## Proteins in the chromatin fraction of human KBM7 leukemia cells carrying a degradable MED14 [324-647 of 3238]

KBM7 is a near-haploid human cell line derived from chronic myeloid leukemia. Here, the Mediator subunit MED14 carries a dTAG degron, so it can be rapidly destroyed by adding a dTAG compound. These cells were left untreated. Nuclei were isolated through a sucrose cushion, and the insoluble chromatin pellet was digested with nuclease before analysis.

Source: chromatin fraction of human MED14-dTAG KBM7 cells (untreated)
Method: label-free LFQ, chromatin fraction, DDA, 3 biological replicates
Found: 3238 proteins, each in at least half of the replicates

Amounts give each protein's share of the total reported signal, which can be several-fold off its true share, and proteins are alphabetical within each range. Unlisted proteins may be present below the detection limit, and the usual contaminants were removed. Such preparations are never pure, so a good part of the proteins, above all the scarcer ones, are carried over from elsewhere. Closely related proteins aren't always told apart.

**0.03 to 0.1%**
Gene	Description	Annotated in
ABCF1	ATP-binding cassette sub-family F member 1	cytoplasm and nucleus
ACAT1	Acetyl-CoA acetyltransferase, mitochondrial	mitochondrion
AHCTF1	Protein ELYS	cytoplasm and nucleus
AIFM1	Apoptosis-inducing factor 1, mitochondrial	mitochondrion and cytoplasm
ANP32A	Acidic leucine-rich nuclear phosphoprotein 32 family member A	nucleus and cytoplasm
ANP32B	Acidic leucine-rich nuclear phosphoprotein 32 family member B	nucleus and cytoplasm
ARID1A	AT-rich interactive domain-containing protein 1A	nucleus
ATAD3A	ATPase family AAA domain-containing protein 3A	mitochondrion
ATP5F1C	ATP synthase F(1) complex subunit gamma, mitochondrial	mitochondrion
ATP5PD	ATP synthase peripheral stalk subunit d, mitochondrial	mitochondrion
ATP5PO	ATP synthase peripheral stalk subunit OSCP, mitochondrial	mitochondrion
ATRX	Transcriptional regulator ATRX	nucleus and chromosome
BANF1	Barrier-to-autointegration factor	nucleus and chromosome
BAZ1A	Bromodomain adjacent to zinc finger domain protein 1A	nucleus
BCAS2	Pre-mRNA-splicing factor SPF27	nucleus and nucleolus
BMS1	Ribosome biogenesis protein BMS1 homolog	nucleus and nucleolus
BOP1	Ribosome biogenesis protein BOP1	nucleus and nucleolus
BRD4	Bromodomain-containing protein 4	nucleus and chromosome
BRIX1	Ribosome biogenesis protein BRX1 homolog	nucleus and nucleolus
BTK	Tyrosine-protein kinase BTK	cytoplasm and cell membrane
C1QBP	Complement component 1 Q subcomponent-binding protein, mitochondrial	mitochondrion and nucleus
CANX	Calnexin	endoplasmic reticulum and mitochondrion
CCT2	T-complex protein 1 subunit beta	cytoplasm
CCT3	T-complex protein 1 subunit gamma	cytoplasm
CCT4	T-complex protein 1 subunit delta	cytoplasm and melanosome
CCT5	T-complex protein 1 subunit epsilon	cytoplasm and cytoskeleton
CCT8	T-complex protein 1 subunit theta	cytoplasm and cytoskeleton
CELF2	CUGBP Elav-like family member 2	nucleus and cytoplasm
CHD7	Chromodomain-helicase-DNA-binding protein 7	nucleus and nucleolus
CHERP	Calcium homeostasis endoplasmic reticulum protein	cytoplasm and perinuclear region
CLIC1	Chloride intracellular channel protein 1	nucleus and cytoplasm
CLTC	Clathrin heavy chain 1	cytoplasmic vesicle membrane and membrane
CPSF1	Cleavage and polyadenylation specificity factor subunit 1	nucleus and nucleoplasm
CPSF3	Cleavage and polyadenylation specificity factor subunit 3	nucleus
CPSF6	Cleavage and polyadenylation specificity factor subunit 6	nucleus and nucleoplasm
CSNK2A1/CSNK2A3	Casein kinase II subunit alpha	nucleus
CSTF1	Cleavage stimulation factor subunit 1	nucleus
CSTF2	Cleavage stimulation factor subunit 2	nucleus
CTCF	Transcriptional repressor CTCF	nucleus and nucleoplasm
DDB1	DNA damage-binding protein 1	cytoplasm and nucleus
DDOST	Dolichyl-diphosphooligosaccharide--protein glycosyltransferase 48 kDa subunit	endoplasmic reticulum
DDX10	Probable ATP-dependent RNA helicase DDX10	cytoplasm and nucleus
DDX24	ATP-dependent RNA helicase DDX24	cytoplasm and nucleus
DDX27	Probable ATP-dependent RNA helicase DDX27	nucleus and nucleolus
DDX42	ATP-dependent RNA helicase DDX42	cytoplasm and nucleus
DDX47	Probable ATP-dependent RNA helicase DDX47	nucleus and nucleolus
DDX50	ATP-dependent RNA helicase DDX50	nucleus and nucleolus
DDX54	ATP-dependent RNA helicase DDX54	nucleus and nucleolus
DDX56	Probable ATP-dependent RNA helicase DDX56	nucleus and nucleolus
DECR1	2,4-dienoyl-CoA reductase [(3E)-enoyl-CoA-producing], mitochondrial	mitochondrion
DIS3	Exosome complex exonuclease RRP44	cytoplasm and nucleus
DNAJA1	DnaJ homolog subfamily A member 1	membrane and cytoplasm
DNAJC8	DnaJ homolog subfamily C member 8	nucleus
DNM2	Dynamin-2	cytoplasm and cytoskeleton
DNTTIP2	Deoxynucleotidyltransferase terminal-interacting protein 2	nucleus and nucleolus
DOCK2	Dedicator of cytokinesis protein 2	endomembrane system and cytoplasm
DOCK8	Dedicator of cytokinesis protein 8	cytoplasm and cell membrane
EBNA1BP2	Probable rRNA-processing protein EBP2	nucleus and nucleolus
EBP	3-beta-hydroxysteroid-Delta(8),Delta(7)-isomerase	endoplasmic reticulum and nucleus
EIF2S1	Eukaryotic translation initiation factor 2 subunit 1	cytoplasm and stress granule
EIF2S2	Eukaryotic translation initiation factor 2 subunit 2	cytoplasm and cytosol
EIF5A/EIF5AL1	Eukaryotic translation initiation factor 5A-1	cytoplasm and nucleus
EIF6	Eukaryotic translation initiation factor 6	cytoplasm and nucleus
EMD	Emerin	nucleus
EMG1	Ribosomal RNA small subunit methyltransferase NEP1	nucleus and nucleolus
EWSR1	RNA-binding protein EWS	nucleus and cytoplasm
EXOSC10	Exosome complex component 10	cytoplasm and nucleus
FASN	Fatty acid synthase	cytoplasm and melanosome
FUBP3	Far upstream element-binding protein 3	nucleus
GATAD2A	Transcriptional repressor p66-alpha	nucleus and chromosome
GNL3	Guanine nucleotide-binding protein-like 3	nucleus and nucleolus
GTF3C1	General transcription factor 3C polypeptide 1	nucleus
H1-10	Histone H1.10	nucleus and chromosome
HACD3	Very-long-chain (3R)-3-hydroxyacyl-CoA dehydratase 3	endoplasmic reticulum
HADHA	Trifunctional enzyme subunit alpha, mitochondrial	mitochondrion
HMGN1	Non-histone chromosomal protein HMG-14	nucleus and cytoplasm
HNRNPH2	Heterogeneous nuclear ribonucleoprotein H2	nucleus and nucleoplasm
HSP90AA1	Heat shock protein HSP 90-alpha	nucleus and cytoplasm
HSPA1B/HSPA1A	Heat shock 70 kDa protein 1B	cytoplasm and cytoskeleton
IGF2BP1	Insulin-like growth factor 2 mRNA-binding protein 1	nucleus and cytoplasm
IK	Protein Red	nucleus and nucleoplasm
INCENP	Inner centromere protein	nucleus and chromosome
KDM1A	Lysine-specific histone demethylase 1A	nucleus and chromosome
KIF2A	Kinesin-like protein KIF2A	cytoplasm and cytoskeleton
KIF2C	Kinesin-like protein KIF2C	cytoplasm and cytoskeleton
LAS1L	Ribosomal biogenesis protein LAS1L	nucleus and nucleolus
LUC7L2	Putative RNA-binding protein Luc7-like 2	nucleus and nucleoplasm
LYAR	Cell growth-regulating nucleolar protein	nucleus and nucleolus
MAGOHB	Protein mago nashi homolog 2	nucleus
MAK16	Protein MAK16 homolog	nucleus and nucleolus
MAP4	Microtubule-associated protein 4	cytoplasm and cytoskeleton
MDH2	Malate dehydrogenase, mitochondrial	mitochondrion
MRTO4	mRNA turnover protein 4 homolog	nucleus and nucleolus
MSH2	DNA mismatch repair protein Msh2	nucleus and chromosome
MSH3	DNA mismatch repair protein Msh3	
MSH6	DNA mismatch repair protein Msh6	nucleus and chromosome
MSN	Moesin	cell membrane and cytoplasm
MTA1	Metastasis-associated protein MTA1	nucleus and cytoplasm
MTDH	Protein LYRIC	endoplasmic reticulum and nucleus
MTHFD1	C-1-tetrahydrofolate synthase, cytoplasmic	cytoplasm
NCAPD2	Condensin complex subunit 1	nucleus and cytoplasm
NCBP1	Nuclear cap-binding protein subunit 1	nucleus and cytoplasm
NIP7	60S ribosome subunit biogenesis protein NIP7 homolog	nucleus and nucleolus
NIPBL	Nipped-B-like protein	nucleus and chromosome
NNT	NAD(P) transhydrogenase, mitochondrial	mitochondrion
NOC2L	Nucleolar complex protein 2 homolog	nucleus and nucleoplasm
NOC3L	Nucleolar complex protein 3 homolog	nucleus and nucleolus
NOC4L	Nucleolar complex protein 4 homolog	nucleus and nucleolus
NOL11	Nucleolar protein 11	nucleus and nucleolus
NOL6	Nucleolar protein 6	nucleus and nucleolus
NOP14	Nucleolar protein 14	nucleus and nucleolus
NUP107	Nuclear pore complex protein Nup107	nucleus and nuclear pore complex
NUP210	Nuclear pore membrane glycoprotein 210	nucleus and nuclear pore complex
NUP214	Nuclear pore complex protein Nup214	nucleus and nuclear pore complex
NUP50	Nuclear pore complex protein Nup50	nucleus and nuclear pore complex
NUP54	Nucleoporin p54	nucleus and nuclear pore complex
NUP85	Nuclear pore complex protein Nup85	nucleus and nuclear pore complex
OGT	UDP-N-acetylglucosamine--peptide N-acetylglucosaminyltransferase 110 kDa subunit	nucleus and cytoplasm
PABPC1	Polyadenylate-binding protein 1	cytoplasm and stress granule
PABPN1	Polyadenylate-binding protein 2	nucleus and cytoplasm
PBRM1	Protein polybromo-1	nucleus
PELP1	Proline-, glutamic acid- and leucine-rich protein 1	nucleus and nucleolus
PFN1	Profilin-1	cytoplasm and cytoskeleton
PLK1	Serine/threonine-protein kinase PLK1	nucleus and chromosome
POLDIP3	Polymerase delta-interacting protein 3	nucleus and cytoplasm
POLR1B	DNA-directed RNA polymerase I subunit RPA2	nucleus and nucleolus
POLR2A	DNA-directed RNA polymerase II subunit RPB1	nucleus and cytoplasm
POLR2B	DNA-directed RNA polymerase II subunit RPB2	nucleus
PPIA	Peptidyl-prolyl cis-trans isomerase A	cytoplasm and secreted
PPP2R1A	Serine/threonine-protein phosphatase 2A 65 kDa regulatory subunit A alpha isoform	cytoplasm and nucleus
PRP4K	Serine/threonine-protein kinase PRP4 homolog	nucleus and chromosome
PRPF3	U4/U6 small nuclear ribonucleoprotein Prp3	nucleus
PRPF4	U4/U6 small nuclear ribonucleoprotein Prp4	nucleus
PSPC1	Paraspeckle component 1	nucleus and nucleolus
PTBP3	Polypyrimidine tract-binding protein 3	
PUM3	Pumilio homolog 3	nucleus and nucleolus
PWP2	Periodic tryptophan protein 2 homolog	nucleus and nucleolus
RAB7A	Ras-related protein Rab-7a	cytoplasmic vesicle and phagosome membrane
RAD50	DNA repair protein RAD50	nucleus and chromosome
RAE1	mRNA export factor RAE1	cytoplasm and nucleus
RAN	GTP-binding nuclear protein Ran	nucleus and cytoplasm
RAVER1	Ribonucleoprotein PTB-binding 1	nucleus and cytoplasm
RBM10	RNA-binding protein 10	nucleus
RBM17	Splicing factor 45	nucleus
RBM28	RNA-binding protein 28	nucleus and nucleolus
RBM3	RNA-binding protein 3	nucleus and cytoplasm
RBM4	RNA-binding protein 4	nucleus and nucleolus
RBM8A	RNA-binding protein 8A	nucleus and cytoplasm
RFC1	Replication factor C subunit 1	nucleus
RFC3	Replication factor C subunit 3	nucleus
RFC4	Replication factor C subunit 4	nucleus
RFC5	Replication factor C subunit 5	nucleus
RNPS1	RNA-binding protein with serine-rich domain 1	nucleus and cytoplasm
RPA1	Replication protein A 70 kDa DNA-binding subunit	nucleus and pml body
RPL10	Ribosomal protein L10	
RPL13A	Large ribosomal subunit protein uL13	cytoplasm
RPL14	Large ribosomal subunit protein eL14	cytoplasm
RPL18A	Large ribosomal subunit protein eL20	cytoplasm
RPL19	Large ribosomal subunit protein eL19	cytoplasm
RPL23A	Large ribosomal subunit protein uL23	cytoplasm and nucleus
RPL26/RPL26L1	Large ribosomal subunit protein uL24	cytoplasm
RPL27A	Large ribosomal subunit protein uL15	cytoplasm
RPL28	Large ribosomal subunit protein eL28	cytoplasm
RPL31	Large ribosomal subunit protein eL31	cytoplasm
RPL35A	Large ribosomal subunit protein eL33	cytoplasm
RPL36	Large ribosomal subunit protein eL36	cytoplasm and cytosol
RPL9	Large ribosomal subunit protein uL6	cytoplasm
RPS11	Small ribosomal subunit protein uS17	cytoplasm and nucleus
RPS12	Small ribosomal subunit protein eS12	cytoplasm and nucleus
RPS13	Small ribosomal subunit protein uS15	cytoplasm and nucleus
RPS14	Small ribosomal subunit protein uS11	cytoplasm and nucleus
RPS16	Small ribosomal subunit protein uS9	cytoplasm and nucleus
RPS17	Small ribosomal subunit protein eS17	cytoplasm and nucleus
RPS18	Small ribosomal subunit protein uS13	cytoplasm
RPS19	Small ribosomal subunit protein eS19	cytoplasm and nucleus
RPS20	Small ribosomal subunit protein uS10	cytoplasm
RPS25	Small ribosomal subunit protein eS25	cytoplasm
RPS28	Small ribosomal subunit protein eS28	cytoplasm and cytosol
RPS5	Small ribosomal subunit protein uS7	cytoplasm and nucleus
RPS6	Small ribosomal subunit protein eS6	cytoplasm and nucleus
RPS8	Small ribosomal subunit protein eS8	cytoplasm and membrane
RRP1	Ribosomal RNA processing protein 1 homolog A	nucleus and nucleolus
RRP9	U3 small nucleolar RNA-interacting protein 2	nucleus and nucleolus
RRS1	Ribosome biogenesis regulatory protein homolog	nucleus and nucleolus
RTCB	RNA-splicing ligase RtcB homolog	nucleus and cytoplasm
RTRAF	RNA transcription, translation and transport factor protein	nucleus and cytoplasm
SAFB	Scaffold attachment factor B1	nucleus
SAP18	Histone deacetylase complex subunit SAP18	nucleus and cytoplasm
SATB1	DNA-binding protein SATB1	nucleus and pml body
SCAF4	SR-related and CTD-associated factor 4	nucleus
SEPTIN11	Septin-11	cytoplasm and cytoskeleton
SEPTIN6	Septin-6	cytoplasm and cytoskeleton
SERBP1	SERPINE1 mRNA-binding protein 1	cytoplasm and nucleus
SF3A2	Splicing factor 3A subunit 2	nucleus
SF3B5	Splicing factor 3B subunit 5	nucleus
SF3B6	Splicing factor 3B subunit 6	nucleus
SLC25A3	Solute carrier family 25 member 3	mitochondrion
SMARCD2	SWI/SNF-related matrix-associated actin-dependent regulator of chromatin subfamily D member 2	nucleus
SNRPB2	U2 small nuclear ribonucleoprotein B''	nucleus
SNRPC	U1 small nuclear ribonucleoprotein C	nucleus
SNRPF	Small nuclear ribonucleoprotein F	cytoplasm and cytosol
SNW1	SNW domain-containing protein 1	nucleus
SRP9	Signal recognition particle 9 kDa protein	cytoplasm
SRSF10	Serine/arginine-rich splicing factor 10	nucleus and cytoplasm
SRSF11	Serine/arginine-rich splicing factor 11	nucleus
STRBP	Spermatid perinuclear RNA-binding protein	cytoplasm
STT3A	Dolichyl-diphosphooligosaccharide--protein glycosyltransferase subunit STT3A	endoplasmic reticulum
SUMO2/SUMO4	Small ubiquitin-related modifier 2	nucleus and pml body
SUPT6H	Transcription elongation factor SPT6	nucleus
SYMPK	Symplekin	cytoplasm and cytoskeleton
TCEA1	Transcription elongation factor A protein 1	nucleus
TCP1	T-complex protein 1 subunit alpha	cytoplasm and cytosol
TFAM	Transcription factor A, mitochondrial	mitochondrion
THOC1	THO complex subunit 1	nucleus and nucleoplasm
TIAL1	Nucleolysin TIAR	nucleus and cytoplasm
TIMM13	Mitochondrial import inner membrane translocase subunit Tim13	mitochondrion
TPSAB1/TPSB2	Tryptase alpha/beta-1	secreted
TRIP12	E3 ubiquitin-protein ligase TRIP12	nucleus and nucleoplasm
TRRAP	Transformation/transcription domain-associated protein	nucleus
TTF2	Transcription termination factor 2	cytoplasm and nucleus
TUBB8	Tubulin beta-8 chain	cytoplasm and cytoskeleton
TUFM	Elongation factor Tu, mitochondrial	mitochondrion
UBA1	Ubiquitin-like modifier-activating enzyme 1	cytoplasm and mitochondrion
UQCRC1	Cytochrome b-c1 complex subunit 1, mitochondrial	mitochondrion
UQCRC2	Cytochrome b-c1 complex subunit 2, mitochondrial	mitochondrion
URB1	Nucleolar pre-ribosomal-associated protein 1	nucleus and nucleolus
USP39	Ubiquitin carboxyl-terminal hydrolase 39	nucleus
USP7	Ubiquitin carboxyl-terminal hydrolase 7	nucleus and cytoplasm
UTP14A	U3 small nucleolar RNA-associated protein 14 homolog A	nucleus and nucleolus
UTP15	U3 small nucleolar RNA-associated protein 15 homolog	nucleus and nucleolus
UTP18	U3 small nucleolar RNA-associated protein 18 homolog	nucleus and nucleolus
UTP20	Small subunit processome component 20 homolog	nucleus and nucleolus
UTP4	U3 small nucleolar RNA-associated protein 4 homolog	nucleus and nucleolus
UTP6	U3 small nucleolar RNA-associated protein 6 homolog	nucleus and nucleolus
VCP	Transitional endoplasmic reticulum ATPase	cytoplasm and cytosol
VDAC3	Non-selective voltage-gated ion channel VDAC3	mitochondrion and membrane
WBP11	WW domain-binding protein 11	nucleus and cytoplasm
WDR12	Ribosome biogenesis protein WDR12	nucleus and nucleolus
WDR18	WD repeat-containing protein 18	nucleus and nucleolus
WDR36	WD repeat-containing protein 36	nucleus and nucleolus
WDR46	WD repeat-containing protein 46	nucleus and nucleolus
WDR74	WD repeat-containing protein 74	nucleus and nucleolus
WDR75	WD repeat-containing protein 75	nucleus and nucleolus
XPO1	Exportin-1	cytoplasm and nucleus
YARS1	Tyrosine--tRNA ligase, cytoplasmic	cytoplasm and nucleus
YBX1	Y-box-binding protein 1	cytoplasm and nucleus
YLPM1	YLP motif-containing protein 1	nucleus
YWHAE	14-3-3 protein epsilon	nucleus and cytoplasm
YWHAQ	14-3-3 protein theta	cytoplasm
ZC3H11A	Zinc finger CCCH domain-containing protein 11A	nucleus
ZMYM3	Zinc finger MYM-type protein 3	nucleus
ZNF207	BUB3-interacting and GLEBS motif-containing protein ZNF207	nucleus and chromosome
ZNF638	Zinc finger protein 638	nucleus

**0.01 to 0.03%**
Gene	Description	Annotated in
ACTR3	Actin-related protein 3	cytoplasm and cytoskeleton
ATP13A1	Endoplasmic reticulum transmembrane helix translocase	endoplasmic reticulum
BRD3	Bromodomain-containing protein 3	nucleus and chromosome
BYSL	Bystin	cytoplasm and nucleus
CDCA2	Cell division cycle-associated protein 2	nucleus
CPSF2	Cleavage and polyadenylation specificity factor subunit 2	nucleus
CSNK2B	Casein kinase II subunit beta	nucleus
CSTF3	Cleavage stimulation factor subunit 3	nucleus
DCAF13	DDB1- and CUL4-associated factor 13	nucleus and nucleolus
DDX6	Probable ATP-dependent RNA helicase DDX6	cytoplasm and p-body
DIDO1	Death-inducer obliterator 1	cytoplasm and nucleus
DLAT	Dihydrolipoyllysine-residue acetyltransferase component of pyruvate dehydrogenase complex, mitochondrial	mitochondrion
DPF2	Zinc finger protein ubi-d4	nucleus and cytoplasm
DYNLL1	Dynein light chain 1, cytoplasmic	cytoplasm and cytoskeleton
ELMO1	Engulfment and cell motility protein 1	cytoplasm and cell membrane
ESF1	ESF1 homolog	nucleus and nucleolus
FANCI	Fanconi anemia group I protein	nucleus and cytoplasm
GATAD2B	Transcriptional repressor p66-beta	nucleus and chromosome
GLYR1	Cytokine-like nuclear factor N-PAC	nucleus and chromosome
HDLBP	Vigilin	cytoplasm and nucleus
HMGN5	High mobility group nucleosome-binding domain-containing protein 5	nucleus
HNRNPUL1	Heterogeneous nuclear ribonucleoprotein U-like protein 1	nucleus
HSD17B10	3-hydroxyacyl-CoA dehydrogenase type-2	mitochondrion
HSPH1	Heat shock protein 105 kDa	cytoplasm
IRAG2	Inositol 1,4,5-triphosphate receptor associated 2	cytoplasm and endoplasmic reticulum
IRF2BP2	Interferon regulatory factor 2-binding protein 2	cytoplasm and nucleus
KIF22	Kinesin-like protein KIF22	nucleus and cytoplasm
LEMD3	Inner nuclear membrane protein Man1	nucleus
LMNA	Prelamin-A/C	nucleus and nucleoplasm
MACF1	Microtubule actin crosslinking factor 1	
MANF	Mesencephalic astrocyte-derived neurotrophic factor	secreted and endoplasmic reticulum
MPHOSPH10	U3 small nucleolar ribonucleoprotein protein MPP10	nucleus and nucleolus
NDUFS1	NADH-ubiquinone oxidoreductase 75 kDa subunit, mitochondrial	mitochondrion
NHP2	H/ACA ribonucleoprotein complex subunit 2	nucleus and nucleolus
NUP188	Nucleoporin NUP188	nucleus and nuclear pore complex
NUP62	Nuclear pore glycoprotein p62	nucleus and nuclear pore complex
NUSAP1	Nucleolar and spindle-associated protein 1	cytoplasm and nucleus
POGZ	Pogo transposable element with ZNF domain	nucleus and chromosome
POLR1E	DNA-directed RNA polymerase I subunit RPA49	nucleus and nucleolus
POLR2E	DNA-directed RNA polymerases I, II, and III subunit RPABC1	nucleus and nucleolus
POP1	Ribonucleases P/MRP protein subunit POP1	nucleus and nucleolus
RABGAP1L	Rab GTPase-activating protein 1-like, isoform 10	
RBM15	RNA-binding protein 15	nucleus and nucleoplasm
RECQL	ATP-dependent DNA helicase Q1	nucleus
RFC2	Replication factor C subunit 2	nucleus
RPF2	Ribosome production factor 2 homolog	nucleus and nucleolus
RPL17	Large ribosomal subunit protein uL22	cytoplasm
RPL22	Large ribosomal subunit protein eL22	cytoplasm
RPL24	Large ribosomal subunit protein eL24	cytoplasm
RPL34	Large ribosomal subunit protein eL34	cytoplasm and cytosol
RPL35	Large ribosomal subunit protein uL29	cytoplasm
RPS10	Small ribosomal subunit protein eS10	cytoplasm and nucleus
RPS24	Small ribosomal subunit protein eS24	cytoplasm and nucleus
RPS26/RPS26P11	Small ribosomal subunit protein eS26	cytoplasm and cytosol
RPS7	Small ribosomal subunit protein eS7	cytoplasm and cytoskeleton
SEC13	Protein SEC13 homolog	cytoplasmic vesicle and copii-coated vesicle membrane
SEH1L	Nucleoporin SEH1	chromosome and centromere
SELENOH	Selenoprotein H	
SKP1	S-phase kinase-associated protein 1	
SLC25A6	ADP/ATP translocase 3	mitochondrion and membrane
SMARCB1	SWI/SNF-related matrix-associated actin-dependent regulator of chromatin subfamily B member 1	
SRPRA	Signal recognition particle receptor subunit alpha	endoplasmic reticulum
SRSF5	Serine/arginine-rich splicing factor 5	nucleus
TEX10	Testis-expressed protein 10	nucleus and nucleoplasm
THOC6	THO complex subunit 6	nucleus
TOR1AIP1	Torsin-1A-interacting protein 1	
UBE2I	SUMO-conjugating enzyme UBC9	nucleus and cytoplasm
VAPA	Vesicle-associated membrane protein-associated protein A	endoplasmic reticulum and cell membrane
WDR82	WD repeat-containing protein 82	nucleus and chromosome
YY1	Transcriptional repressor protein YY1	nucleus
ZC3H18	Zinc finger CCCH domain-containing protein 18	nucleus